# ZBTB39 Zinc finger and BTB domain-containing protein 39, Homo sapiens [O15060]

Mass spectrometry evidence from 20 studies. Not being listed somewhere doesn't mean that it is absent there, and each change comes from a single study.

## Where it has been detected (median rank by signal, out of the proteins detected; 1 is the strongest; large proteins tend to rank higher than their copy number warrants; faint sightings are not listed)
- D283 Med cells [#2500 of 9600 (1 study)]
- SW480 cells [#4500 of 7900 (1 study)]
- 2-cell embryo [#4000 of 6100 (1 study)]
- HEK293T cells [#4400 of 6900 (2 studies, 3400 to 5300)]
- iPSC-derived cardiomyocytes [#5600 of 11000 (1 study)]
- SW620 cells [#4900 of 7900 (1 study)]
- embryonic stem cells [#5000 of 8000 (2 studies, 4200 to 5700)]
- induced pluripotent stem cells [#5300 of 8800 (2 studies, 5100 to 5500)]
- SH-SY5Y cells [#5700 of 8700 (1 study)]
- Mast97 cells [#6100 of 8700 (1 study)]
- embryoid bodies [#6500 of 9500 (1 study)]

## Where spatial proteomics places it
- nucleus, including speckles [HCC827 cells]
- plasma membrane (UniProt gives nucleus) [NCI-H322 cells]
- nucleus [HEK293 cells]

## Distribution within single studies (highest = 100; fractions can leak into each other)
- fractions of neural stem cells: nucleus 100, whole 21, cytosol 8

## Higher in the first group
- human induced pluripotent stem cells 201B7 vs human dermal fibroblasts HDF1388 in culture; iPSC 201B7 vs parental dermal fibroblasts: quantified only in iPSC (n=3)
- human NGN3-inducible iPSC-derived neurons (NGN3m line) differentiated in culture; day 5 vs day 3 of doxycycline-induced NGN3 differentiation: 1.8× (n=3)
- early-stage non-small cell lung cancer tumours; large cell neuroendocrine carcinoma vs adenocarcinoma: 2× (n=10)

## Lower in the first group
- embryoid bodies differentiated from human HS980 embryonic stem cells vs human HS980 embryonic stem cells; embryoid body differentiation vs undifferentiated stem cells: 1.3× (n=3)
- H9 human embryonic stem cells differentiating into induced neurons by NGN2 induction; day 8 vs day 0 of neuronal differentiation: 1.3× (n=2)
- H9 human embryonic stem cells differentiating into induced neurons by NGN2 induction; day 10 vs day 0 of neuronal differentiation: 1.4× (n=2)
- human iPSC-derived cells carrying doxycycline-inducible NGN2, cultured feeder-free; day 7 of neuronal induction vs undifferentiated iPSCs: quantified only in iPSC (n=3)
- human iPSC-derived cells carrying doxycycline-inducible NGN2, cultured feeder-free; day 14 of neuronal induction vs undifferentiated iPSCs: quantified only in iPSC (n=3)
- human induced pluripotent stem cells differentiated into keratinocytes in culture; day 17 of differentiation vs day 0: 2.1× (n=5)
- human KOLF2.1J iPSCs differentiated into neurons in culture; day 10 of neuronal differentiation vs undifferentiated iPSCs: 3.5× (n=5)

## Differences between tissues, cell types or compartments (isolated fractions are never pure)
- human neural stem cells; nucleus vs whole cell input: 4.2× higher (n=4)
- human neural stem cells; nucleus vs cytosol: 10× higher (n=4)